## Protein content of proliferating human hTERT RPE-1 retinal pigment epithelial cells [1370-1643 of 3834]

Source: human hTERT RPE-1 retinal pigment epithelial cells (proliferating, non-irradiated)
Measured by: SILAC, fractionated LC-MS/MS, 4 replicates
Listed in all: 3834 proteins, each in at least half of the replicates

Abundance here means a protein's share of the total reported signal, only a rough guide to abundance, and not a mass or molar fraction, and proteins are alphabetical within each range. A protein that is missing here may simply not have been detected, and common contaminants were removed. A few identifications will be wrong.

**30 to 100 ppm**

| gene name | protein |
| --- | --- |
| ABCC1 | Multidrug resistance-associated protein 1 |
| ABCF2 | ATP-binding cassette sub-family F member 2 |
| ABI1 | Abl interactor 1 |
| ACADM | Medium-chain specific acyl-CoA dehydrogenase, mitochondrial |
| ACP2 | Lysosomal acid phosphatase |
| ADSL | Adenylosuccinate lyase |
| AFG3L2 | Mitochondrial inner membrane m-AAA protease component AFG3L2 |
| AGFG1 | Arf-GAP domain and FG repeat-containing protein 1 |
| AHCYL1/AHCYL2 | S-adenosylhomocysteine hydrolase-like protein 1 |
| AIMP2 | Aminoacyl tRNA synthase complex-interacting multifunctional protein 2 |
| ALDH3A2 | Aldehyde dehydrogenase family 3 member A2 |
| ANKFY1 | Rabankyrin-5 |
| AP2A2 | AP-2 complex subunit alpha-2 |
| APEH | Acylamino-acid-releasing enzyme |
| APRT | Adenine phosphoribosyltransferase |
| ARFGAP1 | ADP-ribosylation factor GTPase-activating protein 1 |
| ARFGAP2 | ADP-ribosylation factor GTPase-activating protein 2 |
| ARHGEF1 | Rho guanine nucleotide exchange factor 1 |
| ARL6IP5 | PRA1 family protein 3 |
| ARMCX1 | Armadillo repeat-containing X-linked protein 1 |
| ARMT1 | Damage-control phosphatase ARMT1 |
| ARPC3 | Actin-related protein 2/3 complex subunit 3 |
| ART4 | Ecto-ADP-ribosyltransferase 4 |
| ASAP2 | Arf-GAP with SH3 domain, ANK repeat and PH domain-containing protein 2 |
| ATG7 | Ubiquitin-like modifier-activating enzyme ATG7 |
| ATP1B1 | Sodium/potassium-transporting ATPase subunit beta-1 |
| ATP5F1EP2/ATP5F1E | ATP synthase subunit epsilon-like protein, mitochondrial |
| ATP5PB | ATP synthase peripheral stalk subunit b, mitochondrial |
| BAZ1B | Tyrosine-protein kinase BAZ1B |
| BCL2L13 | Bcl-2-like protein 13 |
| BRIX1 | Ribosome biogenesis protein BRX1 homolog |
| CARM1 | Histone-arginine methyltransferase CARM1 |
| CBFB | Core-binding factor subunit beta |
| CCDC88A | Girdin |
| CCND1 | G1/S-specific cyclin-D1 |
| CD163L1 | Scavenger receptor cysteine-rich type 1 protein M160 |
| CD276 | CD276 antigen |
| CD55 | Complement decay-accelerating factor |
| CD99L2 | CD99 antigen-like protein 2 |
| CDC123 | Translation initiation factor eIF2 assembly protein |
| CDC42BPB | Serine/threonine-protein kinase MRCK beta |
| CDH2 | Cadherin-2 |
| CDK4 | Cyclin-dependent kinase 4 |
| CHLSN | Protein cholesin |
| CHP1 | Calcineurin B homologous protein 1 |
| CIAO2B | Cytosolic iron-sulfur assembly component 2B |
| CNOT1 | CCR4-NOT transcription complex subunit 1 |
| CPSF7 | Cleavage and polyadenylation specificity factor subunit 7 |
| CPT1A | Carnitine O-palmitoyltransferase 1, liver isoform |
| CROCC | Rootletin |
| CSNK2A2 | Casein kinase II subunit alpha' |
| CSTF3 | Cleavage stimulation factor subunit 3 |
| CTSA | Lysosomal protective protein |
| CYRIB | CYFIP-related Rac1 interactor B |
| DCTD | Deoxycytidylate deaminase |
| DDAH2 | Putative hydrolase DDAH2 |
| DDT/DDTL | D-dopachrome decarboxylase |
| DDX41 | Probable ATP-dependent RNA helicase DDX41 |
| DECR1 | 2,4-dienoyl-CoA reductase [(3E)-enoyl-CoA-producing], mitochondrial |
| DHRS1 | Dehydrogenase/reductase SDR family member 1 |
| DHX36 | ATP-dependent DNA/RNA helicase DHX36 |
| DKC1 | H/ACA ribonucleoprotein complex subunit DKC1 |
| DNAJB11 | DnaJ homolog subfamily B member 11 |
| DNAJC13 | DnaJ homolog subfamily C member 13 |
| DNPEP | Aspartyl aminopeptidase |
| ECHDC1 | Ethylmalonyl-CoA decarboxylase |
| EIF3G | Eukaryotic translation initiation factor 3 subunit G |
| EIF3J | Eukaryotic translation initiation factor 3 subunit J |
| EMD | Emerin |
| EPHX1 | Epoxide hydrolase 1 |
| ERAP1 | Endoplasmic reticulum aminopeptidase 1 |
| ESYT2 | Extended synaptotagmin-2 |
| ETHE1 | Persulfide dioxygenase ETHE1, mitochondrial |
| EXOSC5 | Exosome complex component RRP46 |
| FAH | Fumarylacetoacetase |
| FAHD1 | Oxaloacetate tautomerase FAHD1, mitochondrial |
| FAM162A | Protein FAM162A |
| FAP | Prolyl endopeptidase FAP |
| FBLL1 | RNA 2'-O-methyltransferase FBLL1 |
| FTO | Alpha-ketoglutarate-dependent dioxygenase FTO |
| FUCA2 | Plasma alpha-L-fucosidase |
| FXR2 | RNA-binding protein FXR2 |
| GALE | UDP-glucose 4-epimerase |
| GAPVD1 | GTPase-activating protein and VPS9 domain-containing protein 1 |
| GDI1 | Rab GDP dissociation inhibitor alpha |
| GEMIN5 | Gem-associated protein 5 |
| GNAQ | Guanine nucleotide-binding protein G(q) subunit alpha |
| GNAS | Guanine nucleotide-binding protein G(s) subunit alpha isoforms short |
| GOLM1 | Golgi membrane protein 1 |
| GORASP2 | Golgi reassembly-stacking protein 2 |
| GRIN2B | Glutamate receptor ionotropic, NMDA 2B |
| GSTM3 | Glutathione S-transferase Mu 3 |
| GTPBP4 | GTP-binding protein 4 |
| GULP1 | PTB domain-containing engulfment adapter protein 1 |
| GYS1 | Glycogen [starch] synthase, muscle |
| HCCS | Holocytochrome c-type synthase |
| HDGFL2 | Hepatoma-derived growth factor-related protein 2 |
| HEXA | Beta-hexosaminidase subunit alpha |
| HIBADH | 3-hydroxyisobutyrate dehydrogenase, mitochondrial |
| HMGA1 | High mobility group protein HMG-I/HMG-Y |
| HMGCS1 | Hydroxymethylglutaryl-CoA synthase, cytoplasmic |
| HNRNPLL | Heterogeneous nuclear ribonucleoprotein L-like |
| HRAS | GTPase HRas |
| HSPA4L | Heat shock 70 kDa protein 4L |
| IARS2 | Isoleucine--tRNA ligase, mitochondrial |
| IKBKG | NF-kappa-B essential modulator |
| ILVBL | 2-hydroxyacyl-CoA lyase 2 |
| IPO8 | Importin-8 |
| IST1 | IST1 homolog |
| ITGA11 | Integrin alpha-11 |
| IVD | Isovaleryl-CoA dehydrogenase, mitochondrial |
| KIF2A | Kinesin-like protein KIF2A |
| KPNA6/KPNA5 | Importin subunit alpha-7 |
| LAP3 | Cytosol aminopeptidase |
| LASP1 | LIM and SH3 domain protein 1 |
| LIMD1 | LIM domain-containing protein 1 |
| LSM2 | U6 snRNA-associated Sm-like protein LSm2 |
| LYPLA1 | Acyl-protein thioesterase 1 |
| LYPLA2 | Acyl-protein thioesterase 2 |
| MANF | Mesencephalic astrocyte-derived neurotrophic factor |
| MAP2K4 | Dual specificity mitogen-activated protein kinase kinase 4 |
| MAP7D1 | MAP7 domain-containing protein 1 |
| MARCKSL1 | MARCKS-related protein |
| MAST4/MAST1/MAST2 | Microtubule-associated serine/threonine-protein kinase 4 |
| MIA3 | Transport and Golgi organization protein 1 homolog |
| MINPP1 | Multiple inositol polyphosphate phosphatase 1 |
| MOB4 | MOB-like protein phocein |
| MRC2 | C-type mannose receptor 2 |
| MRPL1 | Large ribosomal subunit protein uL1m |
| MRPL15 | Large ribosomal subunit protein uL15m |
| MRPS17 | Small ribosomal subunit protein uS17m |
| MRPS22 | Small ribosomal subunit protein mS22 |
| MRPS7 | Small ribosomal subunit protein uS7m |
| MSH6 | DNA mismatch repair protein Msh6 |
| MSRB3 | Methionine-R-sulfoxide reductase B3 |
| MTA2 | Metastasis-associated protein MTA2 |
| MTAP | S-methyl-5'-thioadenosine phosphorylase |
| MTHFD1L | Monofunctional C1-tetrahydrofolate synthase, mitochondrial |
| MTX1 | Metaxin-1 |
| MYO5A | Unconventional myosin-Va |
| NAE1 | NEDD8-activating enzyme E1 regulatory subunit |
| NCAPG | Condensin complex subunit 3 |
| NDUFA10 | NADH dehydrogenase [ubiquinone] 1 alpha subcomplex subunit 10, mitochondrial |
| NDUFA5 | NADH dehydrogenase [ubiquinone] 1 alpha subcomplex subunit 5 |
| NDUFA9 | NADH dehydrogenase [ubiquinone] 1 alpha subcomplex subunit 9, mitochondrial |
| NDUFS2 | NADH dehydrogenase [ubiquinone] iron-sulfur protein 2, mitochondrial |
| NDUFS6 | NADH dehydrogenase [ubiquinone] iron-sulfur protein 6, mitochondrial |
| NEK9 | Serine/threonine-protein kinase Nek9 |
| NFKB1 | Nuclear factor NF-kappa-B p105 subunit |
| NIFK | MKI67 FHA domain-interacting nucleolar phosphoprotein |
| NOP2 | 28S rRNA (cytosine(4447)-C(5))-methyltransferase |
| NPTN | Neuroplastin |
| NTMT1 | N-terminal Xaa-Pro-Lys N-methyltransferase 1 |
| NUCB2 | Nucleobindin-2 |
| NUDCD2 | NudC domain-containing protein 2 |
| NUP133 | Nuclear pore complex protein Nup133 |
| NUP214 | Nuclear pore complex protein Nup214 |
| NUP88 | Nuclear pore complex protein Nup88 |
| OSBPL3 | Oxysterol-binding protein-related protein 3 |
| P3H3 | Prolyl 3-hydroxylase 3 |
| PABPC4 | Polyadenylate-binding protein 4 |
| PAWR | PRKC apoptosis WT1 regulator protein |
| PBK | Lymphokine-activated killer T-cell-originated protein kinase |
| PDCL3 | Phosducin-like protein 3 |
| PDE4DIP | Myomegalin |
| PGAM5 | Serine/threonine-protein phosphatase PGAM5, mitochondrial |
| PGLS | 6-phosphogluconolactonase |
| PKD1 | Polycystin-1 |
| PLXNB2 | Plexin-B2 |
| PML | Protein PML |
| PMPCB | Mitochondrial-processing peptidase subunit beta |
| PNPO | Pyridoxine-5'-phosphate oxidase |
| POFUT1 | GDP-fucose protein O-fucosyltransferase 1 |
| POFUT2 | GDP-fucose protein O-fucosyltransferase 2 |
| POLDIP3 | Polymerase delta-interacting protein 3 |
| POLR2A | DNA-directed RNA polymerase II subunit RPB1 |
| PPP3CA | Protein phosphatase 3 catalytic subunit alpha |
| PPP3R1 | Calcineurin subunit B type 1 |
| PPP5C | Serine/threonine-protein phosphatase 5 |
| PRAF2 | PRA1 family protein 2 |
| PREPL | Prolyl endopeptidase-like |
| PRKRA | Interferon-inducible double-stranded RNA-dependent protein kinase activator A |
| PRPF40A | Pre-mRNA-processing factor 40 homolog A |
| PSMC3 | 26S proteasome regulatory subunit 6A |
| PSMF1 | Proteasome inhibitor PI31 subunit |
| PSPC1 | Paraspeckle component 1 |
| PTPA | Serine/threonine-protein phosphatase 2A activator |
| PTPN11 | Tyrosine-protein phosphatase non-receptor type 11 |
| PTPN12 | Tyrosine-protein phosphatase non-receptor type 12 |
| PTTG1IP | Pituitary tumor-transforming gene 1 protein-interacting protein |
| PYGL | Glycogen phosphorylase, liver form |
| QKI | KH domain-containing RNA-binding protein QKI |
| RAB21 | Ras-related protein Rab-21 |
| RAB32 | Ras-related protein Rab-32 |
| RAB34 | Ras-related protein Rab-34 |
| RAB3B | Ras-related protein Rab-3B |
| RABGGTA | Geranylgeranyl transferase type-2 subunit alpha |
| RALY | RNA-binding protein Raly |
| RASA1 | Ras GTPase-activating protein 1 |
| RBM12 | RNA-binding protein 12 |
| RCN2 | Reticulocalbin-2 |
| RFC2 | Replication factor C subunit 2 |
| RNF114 | E3 ubiquitin-protein ligase RNF114 |
| RPL15 | Large ribosomal subunit protein eL15 |
| RRP12 | RRP12-like protein |
| RRP1B | Ribosomal RNA processing protein 1 homolog B |
| RSL1D1 | Ribosomal L1 domain-containing protein 1 |
| SAFB | Scaffold attachment factor B1 |
| SAMM50 | Sorting and assembly machinery component 50 homolog |
| SART1 | U4/U6.U5 tri-snRNP-associated protein 1 |
| SCCPDH | Saccharopine dehydrogenase-like oxidoreductase |
| SCFD1 | Sec1 family domain-containing protein 1 |
| SEC16A | Protein transport protein Sec16A |
| SEC23B | Protein transport protein Sec23B |
| SEC62 | Translocation protein SEC62 |
| SEC63 | Translocation protein SEC63 homolog |
| SF3B4 | Splicing factor 3B subunit 4 |
| SFXN3 | Sideroflexin-3 |
| SH3BGRL | Adapter SH3BGRL |
| SKIC3 | Superkiller complex protein 3 |
| SLC1A5 | Neutral amino acid transporter B(0) |
| SLC20A1 | Sodium-dependent phosphate transporter 1 |
| SLC25A1 | Tricarboxylate transport protein, mitochondrial |
| SLC25A11 | Mitochondrial 2-oxoglutarate/malate carrier protein |
| SLC25A12 | Electrogenic aspartate/glutamate antiporter SLC25A12, mitochondrial |
| SLC30A1 | Proton-coupled zinc antiporter SLC30A1 |
| SLC7A5 | Large neutral amino acids transporter small subunit 1 |
| SMARCC1 | SWI/SNF complex subunit SMARCC1 |
| SMARCC2 | SWI/SNF complex subunit SMARCC2 |
| SMTN | Smoothelin |
| SNX12 | Sorting nexin-12 |
| SON | Protein SON |
| SPC24 | Kinetochore protein Spc24 |
| SPCS3 | Signal peptidase complex subunit 3 |
| SRP54 | Signal recognition particle subunit SRP54 |
| SRP9 | Signal recognition particle 9 kDa protein |
| SRRM1 | Serine/arginine repetitive matrix protein 1 |
| STAM | Signal transducing adapter molecule 1 |
| STAM2 | Signal transducing adapter molecule 2 |
| STT3B | Dolichyl-diphosphooligosaccharide--protein glycosyltransferase subunit STT3B |
| SUMF2 | Inactive C-alpha-formylglycine-generating enzyme 2 |
| SURF4 | Surfeit locus protein 4 |
| SYNJ2BP | Synaptojanin-2-binding protein |
| TBC1D13 | TBC1 domain family member 13 |
| TBC1D15 | TBC1 domain family member 15 |
| TBC1D2 | TBC1 domain family member 2A |
| TBL1XR1 | F-box-like/WD repeat-containing protein TBL1XR1 |
| TECR | Very-long-chain enoyl-CoA reductase |
| TGFB1I1 | Transforming growth factor beta-1-induced transcript 1 protein |
| TIMM44 | Mitochondrial import inner membrane translocase subunit TIM44 |
| TJP2 | Tight junction protein 2 |
| TM9SF2 | Transmembrane 9 superfamily member 2 |
| TOR1A | Torsin-1A |
| TPP1 | Tripeptidyl-peptidase 1 |
| TRIM32 | E3 ubiquitin-protein ligase TRIM32 |
| TRIP11 | Thyroid receptor-interacting protein 11 |
| TRMT10C | tRNA methyltransferase 10 homolog C |
| TTLL12 | Tubulin--tyrosine ligase-like protein 12 |
| TUBA4A | Tubulin alpha-4A chain |
| TUBB2A/TUBB2B | Tubulin beta-2A chain |
| UBAP2L | Ubiquitin-associated protein 2-like |
| UBASH3B | Ubiquitin-associated and SH3 domain-containing protein B |
| UBE2O | (E3-independent) E2 ubiquitin-conjugating enzyme |
| UMPS | Uridine 5'-monophosphate synthase |
| UQCRFS1 | Cytochrome b-c1 complex subunit Rieske, mitochondrial |
| VPS13C | Intermembrane lipid transfer protein VPS13C |
| VPS26A | Vacuolar protein sorting-associated protein 26A |
| VPS28 | Vacuolar protein sorting-associated protein 28 homolog |
| VPS29 | Vacuolar protein sorting-associated protein 29 |
| VPS4A | Vacuolar protein sorting-associated protein 4A |
| WDR12 | Ribosome biogenesis protein WDR12 |
| WDR43 | WD repeat-containing protein 43 |
| YARS2 | Tyrosine--tRNA ligase, mitochondrial |
| YLPM1 | YLP motif-containing protein 1 |